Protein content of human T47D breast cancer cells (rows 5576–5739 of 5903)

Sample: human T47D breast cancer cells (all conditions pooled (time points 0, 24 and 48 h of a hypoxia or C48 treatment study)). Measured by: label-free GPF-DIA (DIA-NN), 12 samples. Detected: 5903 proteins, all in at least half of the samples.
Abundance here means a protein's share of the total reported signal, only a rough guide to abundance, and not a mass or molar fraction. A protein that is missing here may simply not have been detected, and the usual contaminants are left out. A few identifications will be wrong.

• RAB2B (Ras-related protein Rab-2B) [Q8WUD1]; 5.4 ppm, found in 10 of 12
• COX16 (Cytochrome c oxidase assembly protein COX16 homolog, mitochondrial) [Q9P0S2]; 5.4 ppm, found in 6 of 12
• FBXL20 (F-box/LRR-repeat protein 20) [Q96IG2]; 5.4 ppm, found in 11 of 12
• RCCD1 (RCC1 domain-containing protein 1) [A6NED2]; 5.4 ppm
• ZDHHC17 (Palmitoyltransferase ZDHHC17) [Q8IUH5]; 5.4 ppm, found in 9 of 12
• GDPD1 (Lysophospholipase D GDPD1) [Q8N9F7]; 5.4 ppm, found in 9 of 12
• BTBD2 (BTB/POZ domain-containing protein 2) [Q9BX70]; 5.4 ppm, found in 10 of 12
• MAN2C1 (Alpha-mannosidase 2C1) [Q9NTJ4]; 5.4 ppm, found in 8 of 12
• PPP2CB (Serine/threonine-protein phosphatase 2A catalytic subunit beta isoform) [P62714]; 5.4 ppm, found in 6 of 12
• ARVCF (Splicing regulator ARVCF) [O00192]; 5.4 ppm, found in 10 of 12
• HPS5 (BLOC-2 complex member HPS5) [Q9UPZ3]; 5.4 ppm, found in 7 of 12
• ATRN (Attractin) [O75882]; 5.4 ppm, found in 10 of 12
• MTMR12 (Myotubularin-related protein 12) [Q9C0I1]; 5.3 ppm, found in 11 of 12
• MED31 (Mediator of RNA polymerase II transcription subunit 31) [Q9Y3C7]; 5.3 ppm
• SEPTIN5 (Septin-5) [Q99719]; 5.3 ppm
• CDK13 (Cyclin-dependent kinase 13) [Q14004]; 5.3 ppm
• MRPL51 (Large ribosomal subunit protein mL51) [Q4U2R6]; 5.3 ppm, found in 9 of 12
• DGAT1 (Diacylglycerol O-acyltransferase 1) [O75907]; 5.3 ppm, found in 9 of 12
• MAZ (Myc-associated zinc finger protein) [P56270]; 5.3 ppm, found in 10 of 12
• RSPRY1 (RING finger and SPRY domain-containing protein 1) [Q96DX4]; 5.2 ppm, found in 9 of 12
• UTP11 (Probable U3 small nucleolar RNA-associated protein 11) [Q9Y3A2]; 5.2 ppm
• CC2D1B (Coiled-coil and C2 domain-containing protein 1B) [Q5T0F9]; 5.2 ppm, found in 9 of 12
• LRP10 (Low-density lipoprotein receptor-related protein 10) [Q7Z4F1]; 5.2 ppm, found in 11 of 12
• CDKN1B (Cyclin-dependent kinase inhibitor 1B) [P46527]; 5.2 ppm, found in 11 of 12
• ANAPC10 (Anaphase-promoting complex subunit 10) [Q9UM13]; 5.2 ppm, found in 9 of 12
• BAG4 (BAG family molecular chaperone regulator 4) [O95429]; 5.2 ppm, found in 10 of 12
• TAX1BP1 (Tax1-binding protein 1) [Q86VP1]; 5.2 ppm, found in 9 of 12
• PPP1R12C (Protein phosphatase 1 regulatory subunit 12C) [Q9BZL4]; 5.2 ppm, found in 9 of 12
• PRMT7 (Protein arginine N-methyltransferase 7) [Q9NVM4]; 5.1 ppm, found in 10 of 12
• CYTH2 (Cytohesin-2) [Q99418]; 5.1 ppm, found in 7 of 12
• UIMC1 (BRCA1-A complex subunit RAP80) [Q96RL1]; 5.1 ppm
• INO80C (INO80 complex subunit C) [Q6PI98]; 5.1 ppm, found in 9 of 12
• SMPD1 (Sphingomyelin phosphodiesterase) [P17405]; 5.1 ppm, found in 7 of 12
• RREB1 (Ras-responsive element-binding protein 1) [Q92766]; 5.1 ppm, found in 8 of 12
• HIRA (Protein HIRA) [P54198]; 5 ppm, found in 10 of 12
• STK10 (Serine/threonine-protein kinase 10) [O94804]; 5 ppm, found in 10 of 12
• ASMTL (Probable bifunctional dTTP/UTP pyrophosphatase/methyltransferase protein) [O95671]; 5 ppm, found in 7 of 12
• FPGS (Folylpolyglutamate synthase, mitochondrial) [Q05932]; 5 ppm, found in 9 of 12
• TEX30 (Testis-expressed protein 30) [Q5JUR7]; 5 ppm, found in 8 of 12
• CNOT8 (CCR4-NOT transcription complex subunit 8) [Q9UFF9]; 5 ppm, found in 10 of 12
• VWA1 (von Willebrand factor A domain-containing protein 1) [Q6PCB0]; 5 ppm, found in 10 of 12
• ANKRD13A (Ankyrin repeat domain-containing protein 13A) [Q8IZ07]; 5 ppm
• JUND (Transcription factor JunD) [P17535]; 5 ppm, found in 9 of 12
• PRKD2 (Serine/threonine-protein kinase D2) [Q9BZL6]; 5 ppm, found in 9 of 12
• KXD1 (KxDL motif-containing protein 1) [Q9BQD3]; 5 ppm, found in 9 of 12
• PXDN (Peroxidasin homolog) [Q92626]; 5 ppm, found in 10 of 12
• PARP10 (Protein mono-ADP-ribosyltransferase PARP10) [Q53GL7]; 4.9 ppm, found in 10 of 12
• PPP3R1 (Calcineurin subunit B type 1) [P63098]; 4.9 ppm, found in 6 of 12
• ARMC9 (LisH domain-containing protein ARMC9) [Q7Z3E5]; 4.9 ppm, found in 8 of 12
• CLN3 (Battenin) [Q13286]; 4.9 ppm, found in 11 of 12
• EFCAB14 (EF-hand calcium-binding domain-containing protein 14) [O75071]; 4.9 ppm, found in 9 of 12
• NBPF8 (NBPF family member NBPF8) [Q3BBV2]; 4.9 ppm, found in 8 of 12
• ABL2 (Tyrosine-protein kinase ABL2) [P42684]; 4.9 ppm, found in 11 of 12
• WDR87 (WD repeat-containing protein 87) [Q6ZQQ6]; 4.9 ppm, found in 7 of 12
• TAF4 (Transcription initiation factor TFIID subunit 4) [O00268]; 4.9 ppm
• RAB3IP (Rab-3A-interacting protein) [Q96QF0]; 4.8 ppm
• SNX24 (Sorting nexin-24) [Q9Y343]; 4.8 ppm, found in 11 of 12
• RIGI (Antiviral innate immune response receptor RIG-I) [O95786]; 4.8 ppm, found in 7 of 12
• GRK6 (G protein-coupled receptor kinase 6) [P43250]; 4.8 ppm, found in 9 of 12
• TARBP1 (tRNA (guanosine(18)-2'-O)-methyltransferase TARBP1) [Q13395]; 4.8 ppm
• CD81 (CD81 antigen) [P60033]; 4.8 ppm, found in 6 of 12
• MICALL2 (MICAL-like protein 2) [Q8IY33]; 4.8 ppm, found in 11 of 12
• ITPKC (Inositol-trisphosphate 3-kinase C) [Q96DU7]; 4.8 ppm, found in 11 of 12
• GRAMD1A (Protein Aster-A) [Q96CP6]; 4.7 ppm, found in 10 of 12
• TFDP1 (Transcription factor Dp-1) [Q14186]; 4.7 ppm, found in 7 of 12
• CRYBG3 (Very large A-kinase anchor protein) [Q68DQ2]; 4.7 ppm, found in 10 of 12
• C9orf40 (Uncharacterized protein C9orf40) [Q8IXQ3]; 4.7 ppm, found in 8 of 12
• MECP2 (Methyl-CpG-binding protein 2) [P51608]; 4.7 ppm
• Mgu (Uroporphyrinogen-III synthase) [P10746]; 4.7 ppm, found in 7 of 12
• UVRAG (UV radiation resistance-associated gene protein) [Q9P2Y5]; 4.7 ppm, found in 10 of 12
• CHSY1 (Chondroitin sulfate synthase 1) [Q86X52]; 4.7 ppm
• OTUD4 (OTU domain-containing protein 4) [Q01804]; 4.7 ppm, found in 11 of 12
• TWNK (Twinkle mtDNA helicase) [Q96RR1]; 4.6 ppm, found in 9 of 12
• HMGN5 (High mobility group nucleosome-binding domain-containing protein 5) [P82970]; 4.6 ppm
• HEXIM2 (Protein HEXIM2) [Q96MH2]; 4.6 ppm, found in 10 of 12
• RAPGEF1 (Rap guanine nucleotide exchange factor 1) [Q13905]; 4.6 ppm, found in 7 of 12
• XIAP (E3 ubiquitin-protein ligase XIAP) [P98170]; 4.6 ppm, found in 7 of 12
• CDT1 (DNA replication factor Cdt1) [Q9H211]; 4.6 ppm, found in 7 of 12
• OTUB2 (Ubiquitin thioesterase OTUB2) [Q96DC9]; 4.6 ppm, found in 7 of 12
• TNRC6B (Trinucleotide repeat-containing gene 6B protein) [Q9UPQ9]; 4.6 ppm, found in 11 of 12
• MAP2 (Microtubule-associated protein 2) [P11137]; 4.6 ppm, found in 7 of 12
• BLOC1S4 (Biogenesis of lysosome-related organelles complex 1 subunit 4) [Q9NUP1]; 4.6 ppm, found in 6 of 12
• CHTF8 (Chromosome transmission fidelity protein 8 homolog) [P0CG13]; 4.6 ppm, found in 9 of 12
• L3MBTL2 (Lethal(3)malignant brain tumor-like protein 2) [Q969R5]; 4.5 ppm, found in 9 of 12
• ZDHHC12 (Palmitoyltransferase ZDHHC12) [Q96GR4]; 4.5 ppm, found in 10 of 12
• SH3BP4 (SH3 domain-binding protein 4) [Q9P0V3]; 4.5 ppm, found in 9 of 12
• HAUS3 (HAUS augmin-like complex subunit 3) [Q68CZ6]; 4.5 ppm, found in 11 of 12
• PLPP2 (Phospholipid phosphatase 2) [O43688]; 4.5 ppm, found in 8 of 12
• USP34 (Ubiquitin carboxyl-terminal hydrolase 34) [Q70CQ2]; 4.5 ppm, found in 11 of 12
• FHIP1B (FHF complex subunit HOOK-interacting protein 1B) [Q8N612]; 4.5 ppm, found in 10 of 12
• CLK2 (Dual specificity protein kinase CLK2) [P49760]; 4.5 ppm, found in 7 of 12
• ABI2 (Abl interactor 2) [Q9NYB9]; 4.5 ppm, found in 10 of 12
• ZNF106 (Zinc finger protein 106) [Q9H2Y7]; 4.4 ppm, found in 11 of 12
• PARS2 (Probable proline--tRNA ligase, mitochondrial) [Q7L3T8]; 4.4 ppm, found in 9 of 12
• EYA3 (Protein phosphatase EYA3) [Q99504]; 4.4 ppm
• ZNF532 (Zinc finger protein 532) [Q9HCE3]; 4.4 ppm, found in 8 of 12
• BOLA3 (BolA-like protein 3) [Q53S33]; 4.4 ppm, found in 9 of 12
• SENP1 (Sentrin-specific protease 1) [Q9P0U3]; 4.4 ppm
• DCAF15 (DDB1- and CUL4-associated factor 15) [Q66K64]; 4.4 ppm, found in 9 of 12
• MICAL3 ([F-actin]-monooxygenase MICAL3) [Q7RTP6]; 4.4 ppm, found in 8 of 12
• IFT70A (Intraflagellar transport protein 70A) [Q86WT1]; 4.4 ppm, found in 9 of 12
• KATNA1 (Katanin p60 ATPase-containing subunit A1) [O75449]; 4.4 ppm, found in 10 of 12
• TBC1D25 (TBC1 domain family member 25) [Q3MII6]; 4.4 ppm, found in 7 of 12
• TLN2 (Talin-2) [Q9Y4G6]; 4.3 ppm, found in 8 of 12
• ADGRG1 (Adhesion G-protein coupled receptor G1) [Q9Y653]; 4.3 ppm
• ACP6 (Lysophosphatidic acid phosphatase type 6) [Q9NPH0]; 4.3 ppm, found in 6 of 12
• PRKAA2 (5'-AMP-activated protein kinase catalytic subunit alpha-2) [P54646]; 4.3 ppm, found in 8 of 12
• ZC2HC1A (Zinc finger C2HC domain-containing protein 1A) [Q96GY0]; 4.3 ppm, found in 9 of 12
• SENP5 (Sentrin-specific protease 5) [Q96HI0]; 4.3 ppm, found in 10 of 12
• MINDY4 (Probable ubiquitin carboxyl-terminal hydrolase MINDY-4) [Q4G0A6]; 4.3 ppm, found in 10 of 12
• SIPA1L1 (Signal-induced proliferation-associated 1-like protein 1) [O43166]; 4.3 ppm, found in 9 of 12
• MED10 (Mediator of RNA polymerase II transcription subunit 10) [Q9BTT4]; 4.3 ppm, found in 6 of 12
• CNOT4 (CCR4-NOT transcription complex subunit 4) [O95628]; 4.3 ppm, found in 8 of 12
• NSD2 (Histone-lysine N-methyltransferase NSD2) [O96028]; 4.2 ppm, found in 10 of 12
• R3HDM1 (R3H domain-containing protein 1) [Q15032]; 4.2 ppm, found in 10 of 12
• TNFRSF10B (Tumor necrosis factor receptor superfamily member 10B) [O14763]; 4.2 ppm, found in 6 of 12
• MRS2 (Magnesium transporter MRS2 homolog, mitochondrial) [Q9HD23]; 4.2 ppm, found in 7 of 12
• CDR2L (Cerebellar degeneration-related protein 2-like) [Q86X02]; 4.2 ppm, found in 11 of 12
• USP6NL (USP6 N-terminal-like protein) [Q92738]; 4.2 ppm
• TMEM177 (Transmembrane protein 177) [Q53S58]; 4.2 ppm, found in 7 of 12
• SLC25A30 (Kidney mitochondrial carrier protein 1) [Q5SVS4]; 4.2 ppm, found in 7 of 12
• CCND3 (G1/S-specific cyclin-D3) [P30281]; 4.2 ppm
• MEX3A (RNA-binding protein MEX3A) [A1L020]; 4.2 ppm, found in 8 of 12
• PROM2 (Prominin-2) [Q8N271]; 4.2 ppm, found in 9 of 12
• IFT80 (Intraflagellar transport protein 80 homolog) [Q9P2H3]; 4.1 ppm, found in 8 of 12
• DENND6A (Protein DENND6A) [Q8IWF6]; 4.1 ppm, found in 6 of 12
• RHPN2 (Rhophilin-2) [Q8IUC4]; 4.1 ppm
• PPP2R2D (Serine/threonine-protein phosphatase 2A 55 kDa regulatory subunit B delta isoform) [Q66LE6]; 4.1 ppm, found in 8 of 12
• SMPD2 (Sphingomyelin phosphodiesterase 2) [O60906]; 4.1 ppm, found in 11 of 12
• TSC22D4 (TSC22 domain family protein 4) [Q9Y3Q8]; 4.1 ppm, found in 9 of 12
• GTPBP8 (GTP-binding protein 8) [Q8N3Z3]; 4.1 ppm, found in 9 of 12
• PPT2 (Lysosomal thioesterase PPT2) [Q9UMR5]; 4.1 ppm, found in 6 of 12
• TAF1C (TATA box-binding protein-associated factor RNA polymerase I subunit C) [Q15572]; 4.1 ppm, found in 9 of 12
• SHKBP1 (SH3KBP1-binding protein 1) [Q8TBC3]; 4.1 ppm, found in 7 of 12
• SNTA1 (Alpha-1-syntrophin) [Q13424]; 4.1 ppm, found in 6 of 12
• VGLL4 (Transcription cofactor vestigial-like protein 4) [Q14135]; 4.1 ppm, found in 7 of 12
• NRDE2 (Nuclear exosome regulator NRDE2) [Q9H7Z3]; 4.1 ppm, found in 8 of 12
• CCP110 (Centriolar coiled-coil protein of 110 kDa) [O43303]; 4.1 ppm, found in 9 of 12
• TPST1 (Protein-tyrosine sulfotransferase 1) [O60507]; 4.1 ppm, found in 8 of 12
• SNX14 (Sorting nexin-14) [Q9Y5W7]; 4 ppm, found in 6 of 12
• ARFRP1 (ADP-ribosylation factor-related protein 1) [Q13795]; 4 ppm, found in 7 of 12
• GATM (Glycine amidinotransferase, mitochondrial) [P50440]; 4 ppm, found in 6 of 12
• AMBRA1 (Activating molecule in BECN1-regulated autophagy protein 1) [Q9C0C7]; 4 ppm, found in 10 of 12
• CIZ1 (Cip1-interacting zinc finger protein) [Q9ULV3]; 4 ppm, found in 11 of 12
• MICAL1 ([F-actin]-monooxygenase MICAL1) [Q8TDZ2]; 4 ppm, found in 10 of 12
• SUPT7L (STAGA complex 65 subunit gamma) [O94864]; 4 ppm, found in 11 of 12
• PIAS3 (E3 SUMO-protein ligase PIAS3) [Q9Y6X2]; 4 ppm, found in 8 of 12
• CUL7 (Cullin-7) [Q14999]; 4 ppm, found in 6 of 12
• C1orf174 (UPF0688 protein C1orf174) [Q8IYL3]; 4 ppm
• KBTBD7 (Kelch repeat and BTB domain-containing protein 7) [Q8WVZ9]; 4 ppm, found in 7 of 12
• TAB3 (TGF-beta-activated kinase 1 and MAP3K7-binding protein 3) [Q8N5C8]; 3.9 ppm, found in 9 of 12
• TARBP2 (RISC-loading complex subunit TARBP2) [Q15633]; 3.9 ppm, found in 6 of 12
• PRDM10 (PR domain zinc finger protein 10) [Q9NQV6]; 3.9 ppm, found in 9 of 12
• LENG8 (Leukocyte receptor cluster member 8) [Q96PV6]; 3.9 ppm, found in 6 of 12
• GMIP (GEM-interacting protein) [Q9P107]; 3.9 ppm, found in 11 of 12
• MSX2 (Homeobox protein MSX-2) [P35548]; 3.9 ppm, found in 9 of 12
• RUNX1 (Runt-related transcription factor 1) [Q01196]; 3.9 ppm, found in 9 of 12
• BBX (HMG box transcription factor BBX) [Q8WY36]; 3.8 ppm, found in 11 of 12
• PLEKHA7 (Pleckstrin homology domain-containing family A member 7) [Q6IQ23]; 3.8 ppm
• PTPRK (Receptor-type tyrosine-protein phosphatase kappa) [Q15262]; 3.8 ppm, found in 9 of 12
• ARHGAP29 (Rho GTPase-activating protein 29) [Q52LW3]; 3.8 ppm, found in 10 of 12
• PI4K2B (Phosphatidylinositol 4-kinase type 2-beta) [Q8TCG2]; 3.8 ppm, found in 9 of 12
• TRIM41 (E3 ubiquitin-protein ligase TRIM41) [Q8WV44]; 3.8 ppm, found in 11 of 12
• INPP5A (Inositol polyphosphate-5-phosphatase A) [Q14642]; 3.8 ppm, found in 6 of 12